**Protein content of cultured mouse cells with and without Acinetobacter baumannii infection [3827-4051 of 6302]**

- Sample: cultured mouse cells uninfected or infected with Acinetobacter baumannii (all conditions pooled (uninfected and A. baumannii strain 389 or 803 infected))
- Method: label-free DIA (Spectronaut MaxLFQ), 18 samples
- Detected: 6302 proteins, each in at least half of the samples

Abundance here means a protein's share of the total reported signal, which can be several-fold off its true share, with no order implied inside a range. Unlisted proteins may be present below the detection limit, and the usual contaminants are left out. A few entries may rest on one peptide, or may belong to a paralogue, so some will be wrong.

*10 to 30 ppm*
5031439G07Rik [B1APX2]; Aasdhppt [Q9CQF6]; Abitram [Q80ZQ9]; Add1 [Q9QYC0]; Aebp2 [Q9Z248]; Afdn [E9Q852]; Akap13 [E9Q394]; Akt2 [Q60823]; Aldh7a1 [Q9DBF1]; Amacr [O09174]; Ankzf1 [Q80UU1]; Apobec3 [Q99J72]; Arhgap18 [Q8K0Q5]; Arhgap9 [Q1HDU4]; Arid2 [E9Q7E2]; Arih2 [Q9Z1K6]; Arl6ip1 [Q9JKW0]; Arpin [Q9D0A3]; Atp2c1 [Q80XR2]; Atrx [Q61687]; Atxn2 [E9QM77]; B3gat3 [P58158]; Bin3 [Q9JI08]; Blnk [Q9QUN3]; Bloc1s1 [O55102]; Bphl [Q8R164]; Casp6 [O08738]; Ccdc137 [Q8R0K4]; Ccdc25 [Q78PG9].
Ccl9 [P51670]; Cdc23 [Q8BGZ4]; Cdc34 [Q8CFI2]; Cdca3 [Q99M54]; Chd1 [P40201]; Chmp1a [Q921W0]; Ciao3 [Q7TMW6]; Cln6 [Q3U466]; Cnot11 [Q9CWN7]; Cnot6 [Q8K3P5]; Cnrip1 [Q5M8N0]; Commd10 [Q8JZY2]; Cpeb4 [Q7TN98]; Cpsf4 [B2LVG5]; Cstf2t [Q8C7E9]; Ctc1 [E0CXE7]; Cwc15 [Q9JHS9]; Derpc [P0CG14]; Dgki [D3YWQ0]; Dnaaf5 [B9EJR8]; Dock4 [P59764]; Ecsit [Q9QZH6]; Emilin2 [Q8K482]; Ercc2 [O08811]; Ercc3 [P49135]; Erf [P70459]; Espl1 [P60330]; Etv3 [Q8R4Z4]; Exoc6b [A6H5Z3].
Fahd1 [Q8R0F8]; Fam111a [Q9D2L9]; Fbxo3 [Q9DC63]; Gabpb2 [P81069]; Gfer [P56213]; Gga2 [Q6P5E6]; Ggcx [Q9QYC7]; Gins2 [Q9D600]; Golga5 [Q9QYE6]; Gopc [Q8BH60]; Gpt2 [Q8BGT5]; Grsf1 [Q8C5Q4]; Gtf2e2 [Q9D902]; Gtf3c3 [Q3TMP1]; Gtf3c4 [Q8BMQ2]; Hars2 [Q99KK9]; Heatr5b [Q8C547]; Hebp1 [Q9R257]; Hmmr [Q00547]; Hnrnph3 [D3YWT1]; Htatsf1 [Q8BGC0]; Icoslg [Q9JHJ8]; Ifih1 [Q8R5F7]; Ifrd2 [Q9D8U0]; Igsf6 [P0C6B7]; Il16 [O54824]; Ints4 [Q8CIM8]; Ints5 [Q8CHT3]; Irak4 [Q8R4K2].
Irgq [Q8VIM9]; Itm2c [Q91VK4]; Kbtbd2 [G3X9X1]; Kdm2a [P59997]; Kgd4 [Q9CQX8]; Kin [Q8K339]; Lclat1 [Q3UN02]; Lhpp [Q9D7I5]; Llgl1 [A0A0R4J0S4]; Lpcat4 [Q6NVG1]; Lpl [P11152]; Ltv1 [Q6NSQ7]; Mad1l1 [Q9WTX8]; Mafg [O54790]; Man1a1 [P45700]; Mapk8 [A6P3E4]; Mau2 [Q9D2X5]; Mcub [Q810S1]; Med15 [Q924H2]; Mgat1 [P27808]; Mpc2 [Q9D023]; Mtmr9 [Q9Z2D0]; Nadk2 [Q8C5H8]; Nck1 [Q99M51]; Nckipsd [Q9ESJ4]; Ndufa3 [Q9CQ91]; Nfkbiz [Q9EST8]; Nt5dc1 [Q8C5P5]; Oxnad1 [Q8VE38].
Pacc1 [Q9D771]; Pag1 [Q3U1F9]; Parp10 [Q8CIE4]; Parp2 [O88554]; Parp4 [E9PYK3]; Pccb [Q99MN9]; Pcif1 [P59114]; Pdcd2 [P46718]; Pdcd2l [Q8C5N5]; Pecr [Q99MZ7]; Phc2 [Q9QWH1]; Pi4kb [Q8BKC8]; Pias2 [Q8C5D8]; Pign [Q9R1S3]; Pik3cb [Q8BTI9]; Pmf1 [Q9CPV5]; Polr1b [P70700]; Pom121 [Q8K3Z9]; Prkab1 [Q9R078]; Prkcb [P68404]; Prkci [Q62074]; Prpf39 [E9QJV4]; Prrc2b [F7AYW2]; Pten [O08586]; Ptpmt1 [Q66GT5]; Pygl [Q9ET01]; Q8WUR0 (Protein C19orf12 homolog); Rab11fip5 [Q8R361]; Rabep1 [O35551].
Rabepk [Q8VCH5]; Rabgef1 [Q9JM13]; Rad18 [Q9QXK2]; Ralgapb [A2ACC6]; Rars2 [Q3U186]; Rbbp6 [P97868]; Rbm7 [Q9CQT2]; Rexo4 [Q6PAQ4]; Rftn1 [Q6A0D4]; Rgs14 [P97492]; Riok2 [Q9CQS5]; Rit1 [P70426]; Rmdn3 [Q3UJU9]; Rmnd5a [Q80YQ8]; Rnf181 [Q9CY62]; Rngtt [O55236]; Rpp40 [Q8R1F9]; Rprd1a [Q8VDS4]; Rptor [A0A991EQV1]; Scyl2 [Q8CFE4]; Setd1a [E9PYH6]; Shoc2 [O88520]; Slc11a1 [P41251]; Slc25a25 [A2ASZ8]; Slc66a3 [Q8C6U2]; Slmap [Q3URD3]; Smap [Q9R0P4]; Smarcad1 [Q04692]; Smg1 [Q8BKX6].
Smn1 [P97801]; Smyd3 [Q9CWR2]; Snx30 [Q8CE50]; Spart [Q8R1X6]; Srbd1 [Q497V5]; Srsf4 [Q8VE97]; Stard5 [Q9EPQ7]; Strbp [Q91WM1]; Stxbp5 [Q8K400]; Sun1 [Q9D666]; Surf2 [P09926]; Tab1 [Q8CF89]; Telo2 [Q9DC40]; Timm29 [Q8BGX2]; Timm9 [Q9WV98]; Tmbim6 [Q9D2C7]; Tmem106b [Q80X71]; Tmem135 [Q9CYV5]; Tmem256 [Q5F285]; Tmem63a [Q91YT8]; Tnfaip8 [Q921Z5]; Trafd1 [Q3UDK1]; Trim32 [Q8CH72]; Trim33 [Q99PP7]; Trim56 [A0A0R4J0Q6]; Trir [Q9D735]; Trmt10c [Q3UFY8]; Tspan31 [Q9CQ88]; Ttc39b [Q8BYY4].
Ttpal [Q9D3D0]; Tut1 [Q8R3F9]; Uba7 [Q9DBK7]; Ube2q1 [Q7TSS2]; Ube4a [G3X9Y5]; Ubfd1 [Q78JW9]; Uqcc1 [Q9CWU6]; Uqcc2 [Q9CQY6]; Utp25 [Q8BTT6]; Vps13a [Q5H8C4]; Vps41 [Q5KU39]; Washc2 [Q6PGL7]; Wdr33 [Q8K4P0]; Wdr70 [G3X934]; Wtap [Q9ER69]; Wwp2 [Q9DBH0]; Zfp36l2 [P23949]; Zfp791 [Q497V9]; Znf598 [Q80YR4]; Znf800 [Q0VEE6]; Znf830 [Q8R1N0]; Zng1 [Q8VEH6].